Insig2 Insulin-induced gene 2 protein, Mus musculus

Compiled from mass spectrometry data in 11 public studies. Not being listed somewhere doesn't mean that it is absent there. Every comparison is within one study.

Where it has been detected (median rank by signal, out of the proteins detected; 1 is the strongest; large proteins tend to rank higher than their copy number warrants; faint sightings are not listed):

- hepatocytes  rank 3600 of 7100 (2 studies, 2600 to 4700)
- liver  rank 3900 of 6800 (6 studies, 1900 to 4400)

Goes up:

- primary hepatocytes isolated from mouse liver, cultured; Lrrc58 siRNA A vs scramble siRNA: 1.4× (n=5)
- liver of mice; Coasy ASO vs control ASO, both on CDAHFD: 1.6× (n=6)
- liver of male C57BL/6 mice; NPLC0393 vs no NPLC0393, both with CCl4: 2.4× (n=3)

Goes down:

- livers of adult female mice after 24 h fasting; hepatocyte Tsc1 knockout with RagA GTP vs wild type: 2.6× (n=4)
- liver of adult male CD2F1 mice; C26 tumour-bearing cachexia vs PBS control, both vehicle-treated: 1.5× (n=4)

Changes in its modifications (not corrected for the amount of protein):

- S8 phosphorylation (Q91WG1): hippocampus of adult male C57BL/6N mice; pilocarpine-induced status epilepticus vs mock treatment, both 4 h after, diazepam given to both: 1.5× higher (n=4)